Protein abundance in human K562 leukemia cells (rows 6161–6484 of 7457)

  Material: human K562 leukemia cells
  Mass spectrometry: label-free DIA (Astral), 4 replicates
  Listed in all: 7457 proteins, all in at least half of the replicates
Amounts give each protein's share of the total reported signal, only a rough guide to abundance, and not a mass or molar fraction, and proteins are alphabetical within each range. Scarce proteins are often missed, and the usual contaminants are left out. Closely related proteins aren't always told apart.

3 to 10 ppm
ATP-binding cassette sub-family D member 1 (ABCD1); Lysosomal cobalamin transporter ABCD4 (ABCD4); Phospholipase ABHD3 (ABHD3); 1-acyl-sn-glycerol-3-phosphate acyltransferase beta (AGPAT2); LIM domain-containing protein ajuba (AJUBA); A-kinase anchor protein 11 (AKAP11); Nucleic acid dioxygenase ALKBH1 (ALKBH1); Protein angel homolog 1 (ANGEL1); Ankyrin repeat domain-containing protein 49 (ANKRD49); AP-4 complex subunit beta-1 (AP4B1); AT-rich interactive domain-containing protein 4B (ARID4B); Isoaspartyl peptidase/L-asparaginase (ASRGL1); Atrophin-1 (ATN1); Sodium/potassium-transporting ATPase subunit beta-1 (ATP1B1); ATR-interacting protein (ATRIP).
Beta-1,3-glucosyltransferase (B3GLCT); BPTF-associated chromatin complex component 1 (BACC1); BLOC-1-related complex subunit 5 (BORCS5); Bromodomain and WD repeat-containing protein 1 (BRWD1); Butyrophilin subfamily 2 member A1 (BTN2A1); Uncharacterized protein C9orf50 (C9orf50); CDK2-associated and cullin domain-containing protein 1 (CACUL1); Caspase recruitment domain-containing protein 19 (CARD19); Protein Daple (CCDC88C); Serine/threonine-protein kinase MRCK gamma (CDC42BPG); Centromere protein S (CENPS); Centrosomal protein of 41 kDa (CEP41); Centrosomal protein of 78 kDa (CEP78); Chondroitin sulfate glucuronyltransferase (CHPF2); Carbohydrate sulfotransferase 14 (CHST14).
CKLF-like MARVEL transmembrane domain-containing protein 4 (CMTM4); Calponin-1 (CNN1); Coordinator of PRMT5 and differentiation stimulator (COPRS); Ubiquinone biosynthesis protein COQ4 homolog, mitochondrial (COQ4); DNA-directed RNA polymerase III subunit RPC9 (CRCP); Casein kinase I isoform gamma-1 (CSNK1G1); Cell cycle regulator of non-homologous end joining (CYREN); Cytohesin-1 (CYTH1); Divergent protein kinase domain 2A (DIPK2A); DnaJ homolog subfamily C member 10 (DNAJC10); Dystonin (DST); Cytoplasmic dynein 2 intermediate chain 1 (DYNC2I1); EF-hand calcium-binding domain-containing protein 14 (EFCAB14); Cytosolic endo-beta-N-acetylglucosaminidase (ENGASE); Transcription factor ETV6 (ETV6).
Exostosin-2 (EXT2); Protein NOXP20 (FAM114A1); Protein FAM76B (FAM76B); Protein FAM98C (FAM98C); F-box/LRR-repeat protein 15 (FBXL15); F-box/LRR-repeat protein 8 (FBXL8); F-box/WD repeat-containing protein 8 (FBXW8); F-box/WD repeat-containing protein 9 (FBXW9); Polyphosphoinositide phosphatase (FIG4); Flt3-interacting zinc finger protein 1 (FIZ1); Focadhesin (FOCAD); GATA zinc finger domain-containing protein 1 (GATAD1); RAB6-interacting golgin (GORAB); G protein-regulated inducer of neurite outgrowth 1 (GPRIN1); Growth factor receptor-bound protein 7 (GRB7).
Hyaluronan synthase 1 (HAS1); HEAT repeat-containing protein 5A (HEATR5A); Intraflagellar transport protein 56 (IFT56); Influenza virus NS1A-binding protein (IVNS1ABP); Histone acetyltransferase KAT2A (KAT2A); Bifunctional peptidase and arginyl-hydroxylase JMJD5 (KDM8); Kinesin-associated protein 3 (KIFAP3); Alpha-mannosidase 2C1 (MAN2C1); Methyl-CpG-binding domain protein 1 (MBD1); Calcium uniporter regulatory subunit MCUb, mitochondrial (MCUB); Mediator of RNA polymerase II transcription subunit 22 (MED22); Mis18-binding protein 1 (MIS18BP1); Vacuolar fusion protein MON1 homolog A (MON1A); Motile sperm domain-containing protein 2 (MOSPD2); Methionyl-tRNA formyltransferase, mitochondrial (MTFMT).
Peptide chain release factor 1-like, mitochondrial (MTRF1L); SOSS complex subunit B1 (NABP2); N-acetylglucosamine-1-phosphodiester alpha-N-acetylglucosaminidase (NAGPA); Nuclear receptor coactivator 1 (NCOA1); Serine/threonine-protein kinase Nek4 (NEK4); P2X purinoceptor 4 (P2RX4); Paralemmin-1 (PALM); Polycomb group RING finger protein 2 (PCGF2); Polycomb group RING finger protein 5 (PCGF5); Phosphatase and actin regulator 2 (PHACTR2); Phagosome assembly factor 1 (PHAF1); Phosphatidylinositol 4-kinase type 2-beta (PI4K2B); Patatin-like phospholipase domain-containing protein 4 (PNPLA4); Centrosomal protein POC5 (POC5); Protein O-mannose kinase (POMK).
Receptor-type tyrosine-protein phosphatase F (PTPRF); tRNA pseudouridine synthase Pus10 (PUS10); R3H domain-containing protein 1 (R3HDM1); DNA repair protein RAD51 homolog 2 (RAD51B); Retinoic acid-induced protein 1 (RAI1); ATP-dependent DNA helicase Q4 (RECQL4); Ribonuclease P protein subunit p21 (RPP21); Protein Bop (RTL10); Reticulon-4 (RTN4); Sacsin (SACS); Selenoprotein K (SELENOK); Histone-lysine N-methyltransferase SETD1B (SETD1B); Shugoshin 1 (SGO1); N-sulphoglucosamine sulphohydrolase (SGSH); SH3 domain-binding glutamic acid-rich-like protein 2 (SH3BGRL2).
Paired amphipathic helix protein Sin3b (SIN3B); Superkiller complex protein 2 (SKIC2); Brain mitochondrial carrier protein 1 (SLC25A14); Zinc transporter ZIP10 (SLC39A10); Small integral membrane protein 8 (SMIM8); SPRY domain-containing protein 7 (SPRYD7); Calcium-responsive transactivator (SS18L1); Single-stranded DNA-binding protein 4 (SSBP4); Striatin-interacting protein 2 (STRIP2); Transgelin-3 (TAGLN3); TRAF family member-associated NF-kappa-B activator (TANK); Testis-expressed protein 2 (TEX2); TCF3 fusion partner (TFPT); Thymidine kinase 2, mitochondrial (TK2); Transmembrane 7 superfamily member 3 (TM7SF3).
Transmembrane protein 120A (TMEM120A); Transmembrane protein 222 (TMEM222); Tumor necrosis factor alpha-induced protein 2 (TNFAIP2); Trafficking protein particle complex subunit 10 (TRAPPC10); E3 ubiquitin-protein ligase TRIM47 (TRIM47); tRNA wybutosine-synthesizing protein 2 homolog (TRMT12); Tetratricopeptide repeat protein 28 (TTC28); Tetratricopeptide repeat protein 7B (TTC7B); Ubiquitin carboxyl-terminal hydrolase 30 (USP30); Ubiquitin carboxyl-terminal hydrolase 33 (USP33); Ubiquitin carboxyl-terminal hydrolase 4 (USP4); Zinc finger Y-chromosomal protein (ZFY/ZFX); Zinc finger FYVE domain-containing protein 1 (ZFYVE1); Zinc fingers and homeoboxes protein 1 (ZHX1); Zinc finger protein 106 (ZNF106).
Zinc finger protein 112 (ZNF112); Zinc finger protein 121 (ZNF121); Zinc finger protein 460 (ZNF460); Zinc finger protein 507 (ZNF507); Zinc finger protein 511 (ZNF511); Zinc finger protein 581 (ZNF581).

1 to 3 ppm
Acyl-CoA dehydrogenase family member 10 (ACAD10); AFG1-like ATPase (AFG1L); AKT-interacting protein (AKTIP); 5-aminolevulinate synthase, non-specific, mitochondrial (ALAS1); Ankyrin repeat domain-containing protein 26 (ANKRD26); Ankyrin repeat domain-containing protein 54 (ANKRD54); Amyloid-beta A4 precursor protein-binding family A member 2 (APBA2); Cotranscriptional regulator ARB2A (ARB2A); ADP-ribosylation factor-like protein 5B (ARL5B); Polyamine-transporting ATPase 13A3 (ATP13A3); Ataxin-1-like (ATXN1L); Ataxin-7 (ATXN7); Cell death regulator Aven (AVEN); 5-azacytidine-induced protein 2 (AZI2); Breast carcinoma-amplified sequence 1 (BCAS1); UPF0449 protein C19orf25 (C19orf25); Glycoprotein-N-acetylgalactosamine 3-beta-galactosyltransferase 1 (C1GALT1); UPF0415 protein C7orf25 (C7orf25); Peripheral plasma membrane protein CASK (CASK).
Coiled-coil domain-containing protein 32 (CCDC32); Cyclin-L1 (CCNL1); Cerebellar degeneration-related protein 2-like (CDR2L); Chromodomain-helicase-DNA-binding protein 9 (CHD9); Dual specificity protein kinase CLK2 (CLK2); Clusterin-associated protein 1 (CLUAP1); Cx9C motif-containing protein 4 (CMC4); COMM domain-containing protein 8 (COMMD8); Protein disulfide isomerase CRELD1 (CRELD1); Peroxisomal carnitine O-octanoyltransferase (CROT); Di-N-acetylchitobiase (CTBS); Carboxy-terminal domain RNA polymerase II polypeptide A small phosphatase 2 (CTDSP2); DCN1-like protein 3 (DCUN1D3); Derlin-2 (DERL2); Diacylglycerol kinase theta (DGKQ); Putative pre-mRNA-splicing factor ATP-dependent RNA helicase DHX32 (DHX32); Dickkopf-related protein 1 (DKK1); DnaJ homolog subfamily B member 14 (DNAJB14); Dynamin-1 (DNM1).
Histone-lysine N-methyltransferase, H3 lysine-79 specific (DOT1L); Segment polarity protein dishevelled homolog DVL-3 (DVL3); ER degradation-enhancing alpha-mannosidase-like protein 1 (EDEM1); Engulfment and cell motility protein 1 (ELMO1); BRCA2-interacting transcriptional repressor EMSY (EMSY); Endosome-associated-trafficking regulator 1 (ENTR1); Band 4.1-like protein 1 (EPB41L1); Enhancer of polycomb homolog 1 (EPC1); Enhancer of polycomb homolog 2 (EPC2); Protein FAM117A (FAM117A); Protein FAM241B (FAM241B); Furin (FURIN); Frataxin, mitochondrial (FXN); Glucose-6-phosphatase 3 (G6PC3); GRB2-associated-binding protein 1 (GAB1); Galactose-1-phosphate uridylyltransferase (GALT); Granule associated Rac and RHOG effector protein 1 (GARRE1); Flap endonuclease GEN homolog 1 (GEN1); GON-4-like protein (GON4L).
Glutathione S-transferase Mu 4 (GSTM4); General transcription factor IIH subunit 2-like protein (GTF2H2C); Glycophorin-C (GYPC); 3'-5' exoribonuclease HELZ2 (HELZ2); HMG domain-containing protein 4 (HMGXB4); BLOC-2 complex member HPS3 (HPS3); Intraflagellar transport protein 22 homolog (IFT22); Inhibitor of growth protein 1 (ING1); Inositol-trisphosphate 3-kinase C (ITPKC); 2-oxoglutarate and iron-dependent oxygenase JMJD4 (JMJD4); Junction-mediating and -regulatory protein (JMY); Jerky protein homolog-like (JRKL); KAT8 regulatory NSL complex subunit 1 (KANSL1); Lethal(3)malignant brain tumor-like protein 3 (L3MBTL3); Ligand-dependent corepressor (LCOR); Protein lin-37 homolog (LIN37); Phosphatidate phosphatase LPIN1 (LPIN1); Mitotic spindle assembly checkpoint protein MAD2B (MAD2L2); Alpha-mannosidase 2x (MAN2A2).
Epididymis-specific alpha-mannosidase (MAN2B2); Dual specificity mitogen-activated protein kinase kinase 5 (MAP2K5); Microtubule-associated serine/threonine-protein kinase 2 (MAST2); Methylmalonyl-CoA epimerase, mitochondrial (MCEE); Male-enhanced antigen 1 (MEA1); Mediator of RNA polymerase II transcription subunit 13 (MED13); Mediator of RNA polymerase II transcription subunit 26 (MED26); Homeobox protein Meis3 (MEIS3/MEIS3P2/MEIS3P1); Major facilitator superfamily domain-containing protein 8 (MFSD8); Cyanocobalamin reductase / alkylcobalamin dealkylase (MMACHC); Male-specific lethal 1 homolog (MSL1); Transcription termination factor 1, mitochondrial (MTERF1); Mitochondrial ribosome-associated GTPase 2 (MTG2); Structure-specific endonuclease subunit MUS81 (MUS81); Adenine DNA glycosylase (MUTYH); Nck-associated protein 5-like (NCKAP5L); Protein NDRG1 (NDRG1); NHL repeat-containing protein 3 (NHLRC3); Nucleoside diphosphate kinase, mitochondrial (NME4).
Protein NPAT (NPAT); Iron-sulfur cluster transfer protein NUBPL (NUBPL); Centriole and centriolar satellite protein OFD1 (OFD1); Proton-activated chloride channel (PACC1); Platelet-activating factor acetylhydrolase 2, cytoplasmic (PAFAH2); Protein mono-ADP-ribosyltransferase PARP16 (PARP16); Pyridoxal kinase (PDXK); Platelet endothelial cell adhesion molecule (PECAM1); Plasmanylethanolamine desaturase 1 (PEDS1); Peroxisomal membrane protein PEX13 (PEX13); Glucose 1,6-bisphosphate synthase (PGM2L1); Polyhomeotic-like protein 3 (PHC3); PHD finger protein 20 (PHF20); 5-phosphohydroxy-L-lysine phospho-lyase (PHYKPL); E3 SUMO-protein ligase PIAS4 (PIAS4); GPI ethanolamine phosphate transferase 2, catalytic subunit (PIGG); Phosphatidylinositol N-acetylglucosaminyltransferase subunit H (PIGH); Phosphatidylinositol N-acetylglucosaminyltransferase subunit Q (PIGQ); Glucosaminyl-phosphatidylinositol-acyltransferase PIGW (PIGW).
1-phosphatidylinositol 4,5-bisphosphate phosphodiesterase delta-3 (PLCD3); Protein O-linked-mannose beta-1,4-N-acetylglucosaminyltransferase 2 (POMGNT2); Serine/threonine-protein kinase D3 (PRKD3); Securin-2 (PTTG2/PTTG1); Sulfhydryl oxidase 1 (QSOX1); Ras-related protein Rab-28 (RAB28); Rab-like protein 2A (RABL2A/RABL2B); RAS guanyl-releasing protein 2 (RASGRP2); Ras association domain-containing protein 1 (RASSF1); Putative RNA-binding protein 15B (RBM15B); RILP-like protein 2 (RILPL2); Zinc finger protein Rlf (RLF); RecQ-mediated genome instability protein 1 (RMI1); RUN and FYVE domain-containing protein 2 (RUFY2); Protein CBFA2T1 (RUNX1T1/CBFA2T3/CBFA2T2); RING1 and YY1-binding protein (RYBP); Protein S100-A4 (S100A4); Sal-like protein 2 (SALL2); Scinderin (SCIN).
Serologically defined colon cancer antigen 8 (SDCCAG8); N-lysine methyltransferase SETD6 (SETD6); Histone-lysine N-methyltransferase SETD7 (SETD7); Sialate O-acetylesterase (SIAE); SIN3-HDAC complex-associated factor (SINHCAF); Homeobox protein SIX5 (SIX5); Solute carrier family 12 member 6 (SLC12A6); Sodium/myo-inositol cotransporter (SLC5A3); Sodium- and chloride-dependent glycine transporter 1 (SLC6A9); Small integral membrane protein 20 (SMIM20); Sphingomyelin phosphodiesterase 2 (SMPD2); Sorting nexin-29 (SNX29); Spindle and centriole-associated protein 1 (SPICE1); Spindlin interactor and repressor of chromatin-binding protein (SPINDOC); SPRY domain-containing protein 3 (SPRYD3); Serglycin (SRGN); StAR-related lipid transfer protein 3 (STARD3); Stathmin-3 (STMN3); Synaptotagmin-10 (SYT10).
Synaptotagmin-like protein 1 (SYTL1); Antigen peptide transporter 1 (TAP1); TBC domain-containing protein kinase-like protein (TBCK); Tubulin epsilon and delta complex protein 2 (TEDC2); Telomeric repeat-binding factor 1 (TERF1); Mitochondrial import inner membrane translocase subunit Tim8 A (TIMM8A); Transmembrane protein 131 (TMEM131); Transmembrane protein 181 (TMEM181); Transmembrane protein 65 (TMEM65); Transmembrane protein 9B (TMEM9B); Tumor protein p63-regulated gene 1-like protein (TPRG1L); TRIO and F-actin-binding protein (TRIOBP); Transient receptor potential cation channel subfamily M member 4 (TRPM4); Tetratricopeptide repeat protein 21B (TTC21B); Tumor suppressor candidate 2 (TUSC2); Ubiquitin-conjugating enzyme E2 J2 (UBE2J2); E3 ubiquitin-protein ligase E3D (UBE3D); Ubiquitin carboxyl-terminal hydrolase 40 (USP40); Wilms tumor protein (WT1).
Protein WWC2 (WWC2); YY1-associated factor 2 (YAF2); Zinc finger and BTB domain-containing protein 38 (ZBTB38); Zinc finger and BTB domain-containing protein 7A (ZBTB7A); Zinc finger TRAF-type-containing protein 1 (ZFTRAF1); Zinc finger protein with KRAB and SCAN domains 3 (ZKSCAN3); Zinc finger protein 277 (ZNF277); Zinc finger protein 320 (ZNF320); Zinc finger protein 324A (ZNF324); Zinc finger protein 524 (ZNF524); Zinc finger protein 618 (ZNF618); Zinc finger protein 668 (ZNF668).